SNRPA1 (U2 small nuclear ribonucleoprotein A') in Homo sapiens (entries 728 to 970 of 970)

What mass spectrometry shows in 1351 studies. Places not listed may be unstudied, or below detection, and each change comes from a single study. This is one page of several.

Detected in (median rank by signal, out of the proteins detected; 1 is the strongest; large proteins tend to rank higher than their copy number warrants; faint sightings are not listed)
hepatocytes  #1700 of 3800 (6 studies, 1500 to 2200)
nasal epithelium ALI culture (Homo sapiens with Severe acute respiratory syndrome coronavirus 2)  #1900 of 4300 (1 study)
pancreatic β-like cell spheroids  #1400 of 2400 (1 study)
lymph node  #1300 of 2000 (1 study)
PANC-1 and stellate cell co-culture  #1400 of 2200 (1 study)
myoblasts (Homo sapiens with Zika virus)  #1700 of 3300 (1 study)
gingival crevicular fluid (Homo sapiens with microbial community)  #1400 of 2500 (1 study)
meibomian gland carcinoma cells  #1800 of 3800 (1 study)
cerebellum  #1800 of 3700 (5 studies, 1700 to 2400)
intestine  #1400 of 2200 (1 study)
white matter  #2500 of 6900 (1 study)
esophageal epithelium  #1500 of 2500 (1 study)
skeletal muscle myotubes  #1800 of 3400 (2 studies, 1300 to 2300)
brown adipocytes  #1700 of 3100 (1 study)
placental villi (Homo sapiens with Zika virus)  #1700 of 3200 (1 study)
placenta  #1500 of 2500 (1 study)
placental villi  #1800 of 3200 (1 study)
mesangial cells  #2600 of 6800 (1 study)
entorhinal cortex  #2200 of 4800 (1 study)
hepatocyte spheroids  #1800 of 3200 (3 studies, 1700 to 2200)
pancreatic cancer cell lines  #1900 of 3500 (1 study)
coronary artery smooth muscle cells  #1900 of 3600 (2 studies, 1800 to 2000)
high-grade glioma  #1900 of 3500 (2 studies, 1500 to 2200)
small airway  #1700 of 2600 (1 study)
retinal pigment epithelium  #2700 of 7100 (1 study)
UPMM3 cells  #1800 of 3200 (1 study)
mitral valve  #1800 of 3000 (1 study)
prefrontal cortex  #3000 of 8500 (1 study)
LM2 cells  #2800 of 7400 (1 study)
colon submucosa/wall  #1800 of 3000 (1 study)
cerebral cortex  #2500 of 5500 (4 studies, 550 to 3200)
perirhinal cortex  #2400 of 4900 (1 study)
soleus muscle  #2100 of 3600 (1 study)
UPMM2 cells  #1900 of 3000 (1 study)
heart  #2300 of 4300 (2 studies, 2000 to 2700)
temporal cortex  #2600 of 5300 (1 study)
cytotrophoblast progenitor cells  #2000 of 2900 (1 study)
hippocampal graft (Homo sapiens with Mus musculus)  #3200 of 7600 (1 study)
adipocytes  #2200 of 3700 (2 studies, 2100 to 2300)
aortic valve  #2200 of 3800 (1 study)
CA1 region of hippocampus  #2700 of 5300 (1 study)
bronchoalveolar lavage fluid  #2500 of 4600 (1 study)
hippocampus  #2600 of 4700 (2 studies)
cultured breast cell line  #3200 of 6900 (1 study)
skeletal muscle  #2300 of 3700 (4 studies, 1700 to 2900)
left ventricle  #2800 of 5000 (5 studies, 2500 to 3100)
interventricular septum  #2900 of 5400 (1 study)
CHME3 cells  #2400 of 3800 (1 study)
premotor cortex  #2400 of 3700 (1 study)
right atrium  #2900 of 5200 (2 studies, 2600 to 3200)
left atrium  #2900 of 5300 (1 study)
paraganglioma  #2400 of 3500 (1 study)
NBL-S cells  #2600 of 3900 (1 study)
metastatic pancreatic ductal adenocarcinoma tumor  #3500 of 7000 (1 study)
liver spheroids  #3300 of 5900 (1 study)
carotid atherosclerotic plaque  #3000 of 4400 (1 study)
myocardium  #3500 of 6000 (1 study)
K029A cells  #3600 of 6600 (1 study)
substantia nigra  #3400 of 5200 (1 study)
mammary xenograft tumor (Homo sapiens with Mus musculus)  #5300 of 8100 (1 study)

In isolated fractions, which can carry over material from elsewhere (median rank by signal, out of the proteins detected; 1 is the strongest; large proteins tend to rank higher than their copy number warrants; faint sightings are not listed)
HEK293F cells, nucleus  #130 of 5100 (1 study)
HEK293 cells, chromatin  #140 of 4500 (1 study)
foreskin fibroblasts, nucleus  #160 of 4500 (1 study)
U2OS cells, chromatin  #150 of 3600 (2 studies, 130 to 180)
IMR-90 cells, soluble fraction  #280 of 7100 (1 study)
HEK293 cells, Sarkosyl-soluble fraction  #220 of 3300 (1 study)
SH-SY5Y cells, cell surface  #200 of 2300 (1 study)
U2OS cells, microtubule-enriched residue  #230 of 2800 (1 study)
SU-DHL-5 cells, chromatin  #260 of 3400 (1 study)
KBM-7 cells, chromatin  #260 of 3200 (1 study)
MDA-MB-231 cells, nucleus  #320 of 4600 (1 study)
Jurkat cells, nucleus  #250 of 1900 (1 study)
HAP1 cells, nucleus  #290 of 2400 (1 study)
HCT116 cells, nucleus  #330 of 3100 (4 studies, 200 to 450)
HEK293F cells, sucrose cushion pellet  #270 of 2000 (1 study)
rhabdomyosarcoma cells, membranes  #420 of 4500 (1 study)
HD-MB03 cells, nucleus  #290 of 2200 (1 study)
BLaER1 cells, chromatin  #440 of 4800 (1 study)
REH cells, nucleus  #240 of 1400 (1 study)
U2OS cells, nucleus  #330 of 2300 (2 studies, 310 to 350)
fibroblasts, nucleus  #570 of 6600 (1 study)
HEK293 cells, nucleus  #250 of 1200 (1 study)
IMR-90 cells, insoluble fraction  #610 of 7300 (1 study)
fibroblasts, nucleus (Homo sapiens with Murine respirovirus)  #590 of 6600 (1 study)
HEK293 cells, nucleoplasm  #440 of 3700 (2 studies, 320 to 560)
MIA PaCa-2 cells, membranes  #350 of 2300 (1 study)
HL-60 cells, nucleus  #300 of 1600 (2 studies, 160 to 430)
MCF7 cells, nucleus  #240 of 980 (1 study)
NCI-H358 tumoroids, extracellular matrix extract  #400 of 2500 (1 study)
HEK293F cells, cytosol  #450 of 2900 (1 study)
HEK293 cells, soluble fraction  #560 of 4300 (1 study)
A549 cells, nucleus  #340 of 1500 (1 study)
HCT116 cells, nucleoli  #280 of 970 (1 study)
HEK293T cells, microsomes  #760 of 6400 (1 study)
engineered vascular tissue, ECM-enriched extract (guanidine)  #850 of 7800 (1 study)
HCT116 cells, cytoplasm  #550 of 3200 (1 study)
iPSC-derived cardiac fibroblast matrix, decellularized extracellular matrix  #740 of 5700 (1 study)
HEK293 cells, polysome fractions 9-10  #570 of 2900 (1 study)
HEK293 cells, cytosol  #500 of 2200 (2 studies, 140 to 870)
pancreatic cancer cell lines, nucleus  #570 of 2800 (1 study)
HEK293 cells, exported nanoparticle-condensate complexes  #560 of 2500 (1 study)
HIPEC cells, extracellular vesicles  #530 of 2200 (1 study)
HIPEC cells, extracellular vesicles (Homo sapiens with Human betaherpesvirus 5)  #550 of 2300 (1 study)
SiHa cells, cytoplasm  #540 of 2200 (1 study)
naive pluripotent stem cells, chromatin  #890 of 5600 (1 study)
K562 cells, NP-40-soluble fraction  #870 of 5400 (1 study)
BEAS-2B cells, nucleus  #720 of 3600 (1 study)
AC16 cells, extracellular vesicles  #540 of 2000 (1 study)
angular gyrus, sarkosyl-insoluble fraction  #770 of 4000 (1 study)
fibroblasts, mitochondria  #600 of 2300 (1 study)
HEK293 cells, polysome fractions 11-20  #590 of 2300 (1 study)
HEK293 cells, mitochondria  #1000 of 7000 (2 studies, 820 to 1300)
MM.1S cells, cell surface  #690 of 2900 (1 study)
pancreatic cancer cell lines, culture medium  #830 of 4100 (1 study)
HEK293F cells, microsomes  #780 of 3500 (1 study)
Jurkat cells, extracellular vesicles  #750 of 3100 (2 studies, 330 to 1200)
engineered vascular tissue, soluble extract  #1200 of 8100 (1 study)
HCT116 cells, membranes  #670 of 2400 (1 study)
brain microvascular endothelial cells, extracellular vesicles  #740 of 2900 (1 study)
HEK293F cells, cytoplasm  #1100 of 5700 (1 study)
virions (Zaire ebolavirus with Homo sapiens)  #820 of 3300 (1 study)
colorectal cancer cell lines, culture medium  #940 of 4100 (1 study)
lung cancer cell lines, culture medium  #970 of 4100 (1 study)
Huh7 cells, nucleus  #980 of 4200 (1 study)
H1299 cells, nuclear inclusions  #900 of 3300 (1 study)
AMO-1 cells, cell surface  #900 of 3300 (3 studies, 400 to 980)
KE-37 cells, centrosomes  #890 of 3000 (1 study)
MDA-MB-231 cells, cytosol  #1100 of 4200 (1 study)
HBEC34-KT cells, culture medium  #1200 of 5000 (1 study)
cancer-associated fibroblasts, culture medium  #1100 of 4100 (1 study)
SW480 cells, culture medium  #1300 of 5100 (1 study)
cerebral cortex, microvessels  #1500 of 6100 (1 study)
glioblastoma cells, mitochondria-associated membranes  #1800 of 7500 (1 study)
A549 cells, early endosomes (Homo sapiens with Influenza A virus)  #1800 of 7400 (1 study)
NGP cells, plasma membrane  #1600 of 5500 (1 study)

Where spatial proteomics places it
nucleus  U2OS cells, NCI-H1975 cells, NCI-H2009 cells, NCI-H727 cells, liver, HEK293 cells, SGBS adipocytes, SGBS preadipocytes, THP-1 cells, iNeurons, HCT116 cells, CFBE41o- cells

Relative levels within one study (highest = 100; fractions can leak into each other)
bone cancer cell lines 100, autonomic ganglia cancer cell lines 100, upper aerodigestive tract cancer cell lines 98, haematopoietic and lymphoid cancer cell lines 94, down to thyroid cancer cells 34
BV-173 cells cell surface 100, RS4;11 cells cell surface 91, SEM cells cell surface 60, SUP-B15 cells cell surface 58, down to TOM-1 cells cell surface 24
HEL92.1.7 cells 100, Mono-Mac-6 cells 84, SET-2 cells 82, NB4 cells 76, down to ME-1 cells 48
KYSE-270 cells 100, SU.86.86 cells 86, COR-L24 cells 64, TT cells 48
embryonic stem cells 100, 2102Ep cells 73, foreskin fibroblasts 33
stromal vascular fraction 100, white adipose tissue 78, adipocytes 37
HEK293T cells 100, HCT116 cells 80, U2OS cells 60, RPE1 cells 58
Panc 10.05 cells 100, SW1990 cells 74, MIA PaCa-2 cells 64, HPAC cells 53, down to PANC-1 cells 51
fractions of HEK293T cells: microsomes 100, REEP5-positive ER membrane vesicles 60, whole 56
fractions of MDA-MB-231 cells: small extracellular vesicles 100, large extracellular vesicles 53, blebbisomes 41, motile vesicles 29

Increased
primary human brain astrocytes cultured from healthy cortical tissue; HIV-1 and SARS-CoV-2 co-infection vs mock: 1.4x (n=3)
surgically resected breast tissue from patients with triple-negative breast cancer; triple-negative breast tumor vs matched adjacent non-tumor tissue: 2.1x (n=9)
colorectal adenocarcinoma tissue of colorectal cancer patients vs colonic mucosa of colorectal cancer patients; colorectal adenocarcinoma vs matched benign colonic mucosa: 1.7x (n=15)
secretome (conditioned medium) of human Huh-7 cells; 5 uM alpha-amanitin (24 h) vs DMSO control: 1.5x (n=2)
human induced pluripotent stem cells 201B7 vs human dermal fibroblasts HDF1388 in culture; iPSC 201B7 vs parental dermal fibroblasts: 3.3x (n=3)
human Jurkat T cells; activation for 6 h vs unstimulated: 2x (n=3)
liver tissue from patients with hepatocellular carcinoma; hepatocellular carcinoma tumor vs adjacent non-tumor tissue: 1.7x (n=124)
human MDA-MB-231 triple-negative breast cancer cells; radioresistant vs parental (radiosensitive): 1.5x (n=3)
WHO grade I meningioma tumour tissue from patients; formalin-fixed paraffin-embedded vs fresh frozen preservation: 1.8x (n=8)
extracellular vesicles secreted by human MOLM-14 acute myeloid leukemia cells; 100 nM crenolanib vs DMSO control: 1.5x (n=3)
extracellular vesicles secreted by human MOLM-14 acute myeloid leukemia cells; 10 nM crenolanib plus 50 nM HPI-1 vs DMSO control: 1.4x (n=3)
human PANC-1 pancreatic cancer cells; PRLX-93936 (500 nM, 10 h) vs DMSO: 1.6x (n=3)
formalin-fixed paraffin-embedded pancreas tissue from people; pancreatoblastoma vs normal: 2.2x (n=9)
formalin-fixed paraffin-embedded pancreas tissue from people; pancreatoblastoma vs acinar cell carcinoma: 1.6x (n=10)
patient-derived SU-DIPGXIII diffuse midline glioma cells; FB23-2 (8 µM, 24 h) vs DMSO: 1.6x (n=3)
culture supernatant of human U937 cells; TNF plus Smac mimetic plus IDN-6556 (3 h) vs untreated: 1.8x (n=4)
culture supernatant of human U937 cells; TNF plus Smac mimetic plus IDN-6556 (7 h) vs untreated: 1.8x (n=4)

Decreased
human bone marrow mesenchymal stem cells (hBMSCs) cultured on porous Ti-6Al-4V scaffolds for 24 h; TNT10 nanotube surface vs untreated titanium scaffold: 2.7x (n=3)
human bone marrow-derived mesenchymal stromal cells expanded in culture; adipogenic differentiation (14 days) vs undifferentiated: 1.7x (n=5)
human cerebral organoids derived from stem cells; day 120 vs day 0 of differentiation: 1.3x (n=4)
cortical neurons differentiated from human induced pluripotent stem cells vs neural progenitor cells differentiated from human induced pluripotent stem cells; neurons vs neural progenitor cells: 1.8x (n=6)
10-week cortical organoids differentiated from human induced pluripotent stem cells vs human induced pluripotent stem cells (UCLiOO017-A-1 line); cortical organoids (IDMA medium) vs undifferentiated iPSCs: 3.1x (n=3)
10-week cortical organoids differentiated from human induced pluripotent stem cells vs human induced pluripotent stem cells (UCLiOO017-A-1 line); cortical organoids (BrainPhys medium) vs undifferentiated iPSCs: 5.3x (n=3)
human neocortex-derived neuroepithelial stem cell cultures; 90 days of differentiation vs undifferentiated stem cells: 2x (n=3)
human induced pluripotent stem cells undergoing hepatogenic differentiation; day 12 of hepatogenic differentiation vs day 0 undifferentiated: 2.3x (n=4)
human induced pluripotent stem cells undergoing hepatogenic differentiation; day 12 of HC3X differentiation vs day 0 undifferentiated: 2.5x (n=4)
human induced pluripotent stem cells undergoing hepatogenic differentiation; day 20 of HC3X differentiation vs day 0 undifferentiated: 3.4x (n=4)
human HT-29 colorectal adenocarcinoma cells; 50 µM mitragynine (24 h) vs DMSO vehicle: 1.6x (n=5)
human hTERT RPE-1 retinal pigment epithelial cells; ionizing radiation-induced senescence vs proliferating cells: 2.1x (n=4)
human imBMEP-A immortalized bone marrow erythroid progenitor cells; day 7 vs day 0 of differentiation: 1.8x (n=8)
human hiPSC-derived Ngn2-induced neurons vs human hiPSCs; Ngn2-induced neurons (18 days) vs hiPSCs: 2.3x (n=2)
H9 human embryonic stem cells differentiating into induced neurons by NGN2 induction; day 1 vs day 0 of neuronal differentiation: 1.3x (n=2)
H9 human embryonic stem cells differentiating into induced neurons by NGN2 induction; day 2 vs day 0 of neuronal differentiation: 1.4x (n=2)
H9 human embryonic stem cells differentiating into induced neurons by NGN2 induction; day 4 vs day 0 of neuronal differentiation: 1.4x (n=2)
H9 human embryonic stem cells differentiating into induced neurons by NGN2 induction; day 6 vs day 0 of neuronal differentiation: 1.3x (n=2); this study has 3 more such comparisons
human iPSC-derived NGN2-induced glial-free excitatory neurons (igNeurons) differentiated from iPSCs; 9 days of differentiation vs undifferentiated iPSCs: 1.8x (n=3)
human iPSC-derived NGN2-induced glial-free excitatory neurons (igNeurons) differentiated from iPSCs; day 40 neurons vs undifferentiated iPSCs: 4.9x (n=3)
human iPSC-derived cells carrying doxycycline-inducible NGN2, cultured feeder-free; day 7 of neuronal induction vs undifferentiated iPSCs: 1.7x (n=3)
human iPSC-derived cells carrying doxycycline-inducible NGN2, cultured feeder-free; day 14 of neuronal induction vs undifferentiated iPSCs: 1.9x (n=3)
human iPSC-derived cardiomyocytes; day 60 vs day 5 of maturation, cTnC D65A mutant: 5.3x (n=3)
human iPSC-derived endothelial cells vs human induced pluripotent stem cells; iPSC-derived endothelial cells (day 21) vs undifferentiated iPSCs: 1.9x (n=3)
human KOLF2.1J iPSCs differentiated into neurons in culture; day 10 of neuronal differentiation vs undifferentiated iPSCs: 1.7x (n=5)
human KOLF2.1J iPSCs differentiated into neurons in culture; day 14 of neuronal differentiation vs undifferentiated iPSCs: 2x (n=5)
human KOLF2.1J iPSCs differentiated into neurons in culture; day 21 of neuronal differentiation vs undifferentiated iPSCs: 2.4x (n=5)
human KOLF2.1J iPSCs differentiated into neurons in culture; day 28 of neuronal differentiation vs undifferentiated iPSCs: 2.8x (n=5)
human Ff-I01 iPSCs differentiated into hepatocyte-like cells in 2D culture; day 13 of differentiation vs day 0 iPSCs: 1.4x (n=3)
human Ff-I01 iPSCs differentiated into hepatocyte-like cells in 2D culture; day 21 of differentiation vs day 0 iPSCs: 1.5x (n=3)
lysosomes isolated by Lyso-IP from human K562 CRISPRi cells (total lysosomal extract); ATP6V1E1 knockdown vs non-targeting control: 1.7x (n=3)
immortalized human KM155C25 skeletal muscle satellite cells; differentiation day 4 (96 h) vs proliferating myoblasts (day -1): 1.3x (n=3)
fresh-frozen tumour tissue from patients with liver or bile duct cancers; hepatocellular carcinoma vs intrahepatic cholangiocarcinoma on normal liver: 1.6x (n=6)
membrane proteins from human lung adenocarcinoma cell lines; CL1-5 cell line vs CL1-0 cell line: quantified only in CL1-0 (n=3)
human MCF7 breast cancer cells; long-term estrogen deprivation vs parental regular medium: 1.5x (n=3)
human MDA-MB-231 breast cancer cells; palbociclib (7 days) vs DMSO, in serum-containing medium: 1.7x (n=2)
human MDA-MB-231 breast cancer cells; palbociclib (7 days) vs DMSO, serum-free medium for the last 24 h: 1.5x (n=3)
serum-free culture medium of human MDA-MB-231 breast cancer cells; palbociclib (7 days) vs DMSO: 1.4x (n=3)
human iPSC-derived patterned motor neurons; differentiation time point 10 vs time point 1: 2.5x (n=2)
human ReNcell neural stem cells differentiated into neurons; day 8 vs day 0 of neuronal induction, 2D culture: 1.5x (n=2)
human ReNcell neural stem cells differentiated into neurons; day 18 vs day 0 of neuronal induction, 2D culture: 1.6x (n=2)
human ReNcell neural stem cells differentiated into neurons; day 18 vs day 0 of neuronal induction, 3D culture: 1.5x (n=2)
laser-microdissected grey matter of temporal cortex from human post-mortem brain; semantic dementia vs non-demented controls: 2.1x (n=22)
culture supernatant of human THP-1 cells; TNF plus cycloheximide (4 h) vs before treatment: 2.3x (n=4)
tissue-engineered human veins; reconditioning with whole blood vs decellularized: 1.6x (n=15)
human WI-38 fibroblast cells; aging vs control: 2x

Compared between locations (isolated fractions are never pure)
Homo sapiens; embryonal carcinoma cells vs foreskin fibroblasts: 2.4x higher (n=3)
Homo sapiens; primary adipocytes vs stromal vascular fraction: 2.7x lower (n=7)
guanidine-HCl extracts of thoracic aortic aneurysm tissue from patients; heparin cation exchange peak vs protein extract: 6.9x higher (n=4)
archival FFPE triple-negative breast cancer tissue, laser-microdissected cellular neighborhoods; immune-enriched vs tumor-enriched cellular neighborhood: 1.5x lower (n=4)
Homo sapiens CD4+ T cells; nucleus vs cytosol, resting cells: 4x higher (n=3)
cortical brain tissue of healthy adult humans; isolated cerebral vessels vs bulk cortical tissue: 8.8x higher (n=4)
Homo sapiens cultured cells; nucleus vs cytoplasm in mock-infected cells: 12x higher (n=4)
Homo sapiens; embryonic stem cells vs foreskin fibroblasts: 2.8x higher (n=3)
laser-capture microdissected formalin-fixed lung tissue from humans; fibroblastic foci vs IPF alveoli: 3.6x higher (n=12)
Homo sapiens; fibroblasts vs iPSCs: 1.3x lower (n=3)
Homo sapiens; foreskin fibroblasts vs HS980 embryonic stem cells: 1.4x lower (n=3)
Homo sapiens foreskin fibroblasts; nuclear vs cytoplasmic fraction, mock-infected: 33x higher (n=3)
Homo sapiens HEK293F cells; nuclear fraction vs cytoplasmic fraction: 11x higher (n=4)
human HEK293T cells expressing cleavable epitope-tagged REEP5; microsomes vs cell lysate: 1.7x higher (n=3)
human HEK293T cells expressing cleavable epitope-tagged SEC61b; microsomes vs cell lysate: 1.6x higher (n=3)
Homo sapiens; HT-29 cells vs iPSCs: 1.4x higher (n=3)
Homo sapiens; HUVECs vs iPSCs: 2.3x lower (n=3)
Homo sapiens iPSC-derived cortical neurons; neurites vs somata, wild-type ZNF804A: 2.4x lower (n=5)
extracellular vesicles from conditioned medium of human Jurkat cells; 100,000 g pellet vs 10,000 g pellet: 1.7x lower (n=3)
sorted cells of the IDH1-mutant astrocytoma-derived line LGG275 after growth factor withdrawal; CD44-negative GLAST-negative oligodendrocyte-like cells vs CD44-positive GLAST-positive astrocyte-like cells: 1.6x higher (n=3)
extracellular vesicles from human MDA-MB-231 breast cancer cells; MoVes vs small EVs: 3.1x lower (n=3)
human neural stem cells; nucleus vs cytosol: 1.6x higher (n=4)
formalin-fixed paraffin-embedded mid-gestation human fetal brain tissue (14-16 gestational weeks); spinal cord vs cerebral cortex: 1.8x lower (n=6)
human SW480 colorectal cancer cells; small extracellular vesicles vs cell lysate: quantified only in SW480 lysate (n=3)
human SW480 colorectal cancer cells; small membrane-bound remnants vs cell lysate: 4.8x lower (n=3)

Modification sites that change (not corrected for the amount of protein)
S178 phosphorylation (P09661): human BE(2)-C MYCN-amplified neuroblastoma cells; vincristine vs untreated: 4.5x higher (n=3)
S178 phosphorylation (P09661): human SW-480 colorectal adenocarcinoma cells; LB-100 (4 µM, 12 h) vs untreated: 4.6x higher (n=4)
S197 phosphorylation (P09661): human RPE1 epithelial cells; DYRK1B-SFB overexpression (doxycycline, 36 h) vs DYRK1B control line: 2.2x higher (n=2)
S197 phosphorylation (P09661): human RPE-1 retinal pigment epithelial cells; DYRK1A(WT)-SFB overexpression vs parental: 2.4x higher (n=4)
S197 phosphorylation (P09661): human RPE-1 retinal pigment epithelial cells; kinase-dead DYRK1A(K188R)-SFB vs wild-type DYRK1A-SFB overexpression: 2.3x lower (n=4)
T180 phosphorylation (P09661): human BT-474 cells; 10% serum (10 min) vs untreated: 3x higher (n=4)
T180 phosphorylation (P09661): human Jurkat T cells; activation for 6 h vs unstimulated: 1.6x higher (n=3)
T180 phosphorylation (P09661): mononuclear cells from acute myeloid leukemia patient blood, snap-frozen; overnight delay vs direct processing, both snap-frozen: quantified only in overnight, snap-frozen (n=2)
T252 phosphorylation (P09661): human PANC-1 pancreatic carcinoma cells; vvDD-IL2 vaccinia virus infection vs mock: 1.4x higher (n=4)